# Micos10 – MICOS complex subunit Mic10, Mus musculus

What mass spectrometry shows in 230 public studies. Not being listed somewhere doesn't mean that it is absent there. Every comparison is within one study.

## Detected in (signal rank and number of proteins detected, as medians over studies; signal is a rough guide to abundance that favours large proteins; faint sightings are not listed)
* right ventricle  rank 440 of 4900 (3 studies, 440 to 680)
* left ventricle  rank 510 of 4900 (4 studies, 400 to 630)
* skeletal muscle fibers  rank 340 of 1800 (1 study)
* dentate gyrus  rank 580 of 4700 (1 study)
* immortalized macrophages  rank 370 of 1900 (1 study)
* olfactory bulb  rank 580 of 3600 (1 study)
* spinal cord stem cell cultures  rank 850 of 7700 (1 study)
* kidney tubules  rank 850 of 6100 (2 studies, 820 to 890)
* brown adipose tissue  rank 750 of 4300 (7 studies, 580 to 2800)
* heart left ventricle  rank 660 of 2900 (5 studies, 600 to 1500)
* IMG microglial cells  rank 1100 of 7700 (2 studies, 820 to 1400)
* quadriceps muscle  rank 720 of 3100 (3 studies, 440 to 830)
* left atrium  rank 970 of 5500 (1 study)
* sperm  rank 830 of 3800 (2 studies, 230 to 1400)
* soleus muscle  rank 890 of 4200 (3 studies, 430 to 1100)
* right atrium  rank 1000 of 5500 (1 study)
* MII oocytes  rank 1100 of 5200 (2 studies, 980 to 1300)
* hippocampal neurons  rank 1400 of 8000 (1 study)
* skeletal muscle  rank 1000 of 3800 (5 studies, 640 to 2500)
* brain endothelial cells  rank 1200 of 5500 (3 studies, 1000 to 2500)
* Purkinje cells  rank 840 of 2600 (1 study)
* late 2-cell embryo  rank 1300 of 5200 (2 studies, 850 to 1700)
* immortalized bone marrow-derived macrophages  rank 1100 of 3500 (3 studies, 830 to 1800)
* gastrocnemius muscle  rank 1200 of 4100 (3 studies, 1100 to 1600)
* thoracic aorta  rank 1600 of 7900 (1 study)
* GT1-7 cells  rank 1100 of 3700 (1 study)
* Neuro-2a cells  rank 1400 of 5500 (2 studies, 1200 to 1600)
* cardiomyocytes  rank 1400 of 5800 (2 studies, 340 to 2500)
* striatum  rank 1300 of 4500 (3 studies, 530 to 2000)
* heart  rank 1100 of 3400 (23 studies, middle half 630 to 1400)
* late 1-cell embryo  rank 1400 of 5200 (2 studies, 800 to 2100)
* subcutaneous adipose tissue  rank 1900 of 8700 (1 study)
* hepatocytes  rank 1700 of 7100 (2 studies)
* bone marrow-derived macrophages (Mus musculus with Mycobacterium avium)  rank 940 of 2100 (1 study)
* BV-2 cells  rank 1900 of 8100 (1 study)
* kidney  rank 1500 of 5100 (10 studies, middle half 1200 to 1900)
* hematopoietic progenitor cells  rank 1900 of 6600 (1 study)
* distal colon  rank 1800 of 6000 (1 study)
* embryonic fibroblasts  rank 2000 of 6900 (8 studies, middle half 1400 to 2700)
* proximal colon  rank 1800 of 5900 (1 study)
* hypothalamus  rank 1700 of 4800 (2 studies, 850 to 2500)
* motor cortex  rank 1100 of 2100 (1 study)
* ileum  rank 2000 of 6100 (1 study)
* spinal cord  rank 1900 of 5400 (2 studies, 1700 to 2100)
* primary neurons  rank 2500 of 9200 (1 study)
* astrocytes  rank 2200 of 6200 (1 study)
* kidney cortex  rank 1100 of 1700 (1 study)
* triceps brachii muscle  rank 1300 of 2000 (1 study)
* dorsal root ganglion  rank 2700 of 8800 (2 studies, 2200 to 3200)
* visceral adipose tissue  rank 2300 of 6300 (2 studies, 2200 to 2400)
* CD8 T cells  rank 2400 of 7100 (3 studies, 2100 to 5200)
* osteoclasts  rank 1800 of 3500 (1 study)
* hippocampus  rank 2000 of 4200 (13 studies, middle half 1600 to 2400)
* CGR8 cells  rank 2400 of 6000 (1 study)
* colon  rank 2000 of 3900 (5 studies, 1700 to 4500)
* primary myoblasts  rank 2000 of 4100 (1 study)
* pancreas  rank 2800 of 7400 (2 studies, 2500 to 3000)
* thalamus  rank 3000 of 8800 (1 study)
* liver  rank 2600 of 6400 (21 studies, middle half 2200 to 3900)
* cerebral cortex  rank 2200 of 4500 (7 studies, 1200 to 4900)
* cardiac outflow tract  rank 2600 of 6200 (1 study)
* cecum  rank 2200 of 4200 (1 study)
* embryonic cerebral cortex  rank 2600 of 6200 (2 studies, 1700 to 3500)
* Pfa1 embryonic fibroblasts  rank 1800 of 2800 (1 study)
* bone marrow-derived macrophages  rank 2200 of 4300 (2 studies, 800 to 3600)
* embryonic stem cells  rank 2600 of 5500 (4 studies, 460 to 5600)
* brain  rank 2900 of 6200 (14 studies, middle half 1800 to 3900)
* cortical neurons  rank 3100 of 7300 (2 studies, 1300 to 4900)
* corpus callosum  rank 2700 of 5100 (2 studies, 1700 to 3600)
* lung  rank 2900 of 6100 (4 studies, 2000 to 3800)
* reprogrammed hepatocytes  rank 2300 of 3800 (1 study)
* LLC cells  rank 2800 of 5500 (1 study)
* CD4+ T cells  rank 3200 of 7100 (6 studies, 1300 to 4900)
* intestinal organoids  rank 2800 of 5300 (2 studies, 2300 to 3300)
* jejunum  rank 3400 of 7600 (2 studies, 2400 to 4400)
* epididymal white adipose tissue  rank 3100 of 6100 (2 studies, 1400 to 4800)
* microglia  rank 3200 of 6300 (5 studies, 980 to 3700)
* lung tumor  rank 3000 of 5500 (1 study)
* B16 cells  rank 3000 of 5600 (1 study)
* CLU177 cells  rank 2700 of 4100 (1 study)
* hippocampal CA pyramidal cell layer  rank 2600 of 3800 (1 study)
* preMegE bone marrow progenitors  rank 2900 of 4200 (1 study)
* NIH-3T3 cells  rank 3100 of 4900 (1 study)
* fibroblasts  rank 3600 of 6400 (2 studies, 2900 to 4300)
* preCFU-E bone marrow progenitors  rank 3100 of 4400 (1 study)
* testis  rank 4500 of 9500 (2 studies, 2100 to 7000)
* activated B cells  rank 4400 of 7800 (2 studies, 4000 to 4800)
* lymph node T cells  rank 4200 of 7000 (1 study)
* ML-1 cells  rank 4300 of 7000 (1 study)
* glomerulus  rank 4500 of 7400 (2 studies, 4100 to 4900)
* blood progenitor cells  rank 5200 of 8300 (1 study)
* T cells  rank 5000 of 7400 (1 study)
* retina  rank 5100 of 7300 (1 study)

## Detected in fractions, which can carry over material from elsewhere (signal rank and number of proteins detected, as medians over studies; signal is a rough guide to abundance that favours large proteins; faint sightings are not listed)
* heart, membranes  rank 130 of 2700 (1 study)
* GT1-7 cells, mitochondria  rank 370 of 3400 (1 study)
* heart, mitochondria  rank 240 of 1300 (5 studies, 130 to 330)
* brown adipocytes, mitochondria  rank 410 of 3200 (1 study)
* brown adipose tissue, mitochondria  rank 230 of 1000 (2 studies, 210 to 250)
* inferior colliculus, synaptosome-enriched P2 fraction  rank 510 of 4700 (1 study)
* skeletal muscle, mitochondria  rank 260 of 1000 (1 study)
* cortical neuron soma, soma  rank 700 of 5800 (1 study)
* kidney, mitochondria  rank 400 of 1600 (1 study)
* GT1-7 cells, light organelle pellet  rank 660 of 3500 (1 study)
* liver, membranes  rank 460 of 1600 (1 study)
* brain, mitochondria  rank 600 of 2500 (2 studies, 390 to 800)
* embryonic stem cells, nucleus  rank 1600 of 6700 (1 study)
* cortical neuron neurites, neurites  rank 1300 of 4500 (1 study)

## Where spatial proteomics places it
* mitochondrion  liver

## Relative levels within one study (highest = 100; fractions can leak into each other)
* left ventricle 100, right ventricle 72, left atrium 40, right atrium 35
* BV-2 cells 100, microglia 35
* dorsal spinal cord 100, dorsal root ganglion 43

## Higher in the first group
* activated vs naive — primary B cells from mouse lymph nodes — 2× (n=3)
* 4 weeks vs 1 week of age — brain of C57BL/6J mice — 1.7× (n=9)
* CD3/CD28 activation for 24 h vs non-stimulated, empty vector — primary CD4+ T cells from mice transduced with an empty vector — 1.6× (n=4)
* CD3/CD28 activation for 48 h vs non-stimulated, empty vector — primary CD4+ T cells from mice transduced with an empty vector — 2.1× (n=4)
* CYLD-deficient vs wild-type, day 4 of reprogramming — mouse embryonic fibroblasts and early iPSC colonies during reprogramming with Yamanaka factors — 1.8× (n=3)
* day 3 vs day 0 of reprogramming, wild-type — mouse embryonic fibroblasts and early iPSC colonies during reprogramming with Yamanaka factors — 3.8× (n=3)
* Bud23 knockout (Mck-Cre) vs Cre-negative littermate control — hearts of 26-day-old Bud23 fl/fl mice — 1.7× (n=3)
* 4 weeks vs 1 week of age — kidney of C57BL/6J mice — 2× (n=10)
* IMT vs vehicle, both on a chow diet — ultrapure mitochondria isolated from liver of adult male C57BL/6N mice on a chow diet — 1.6× (n=3)
* IMT vs vehicle, both on a high-fat diet — ultrapure mitochondria isolated from liver of adult male C57BL/6N mice on a high-fat diet — 1.7× (n=3)
* 450 mOsm/l medium vs 350 mOsm/l control, both at 37 °C — quiescent primary lung fibroblasts from mice, grown to confluence in culture — 1.4× (n=2)
* cold (5 °C) vs thermoneutral (30 °C), 3 weeks — subcutaneous white adipose tissue of male C57BL/6J mice — 2.7× (n=5)

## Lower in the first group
* cold (6 °C) for 3 days vs thermoneutrality (30 °C) — crude mitochondrial fraction from brown adipose tissue of adult mice — quantified only in thermoneutral (n=3)
* Usp30 knockout vs wild type, IL-2 maintained — in vitro activated cytotoxic T lymphocytes from mouse, maintained in IL-2 — 4.4× (n=4)
* Usp30 knockout vs wild type, both restimulated with anti-CD3 for 4.5 h — in vitro activated cytotoxic T lymphocytes from mouse, maintained in IL-2 — 2.6× (n=4)
* Ssbp1 knockout vs control — ultrapure mitochondria isolated from hearts of 17-week-old mice — 1.6× (n=5)
* heterozygous Chchd10 mutant knock-in vs wild type — heart tissue of mice — 1.7× (n=4)
* unilateral ureteral obstruction vs sham operation — kidney of adult mice — 4.6× (n=5)
* with gut microbiota vs germ-free, both fed high oleic safflower oil diet — liver of mice — 1.5× (n=5)
* fast food-mimicking diet vs low-fat diet, both at 22 °C for 24 weeks — liver of adult male mice — 1.5× (n=6)

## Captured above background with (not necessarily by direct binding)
* PSD95 intrabody-TurboID vs control TurboID — biotinylated proteins captured from hippocampal CA1 pyramidal neurons of mice — 2.5× (n=4)
* SSBP1 antibody vs PABPC1 antibody — antibody-guided proximity-labeling pull-downs from mouse RAW264.7 macrophage cells — 3.3× (n=3)

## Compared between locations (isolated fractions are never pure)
* dorsal spinal cord vs dorsal root ganglia — Mus musculus — 2.3× higher (n=6)
* left atrium vs left ventricle — heart tissue of mice — 2.5× lower (n=3)
* right atrium vs right ventricle — heart tissue of mice — 2× lower (n=3)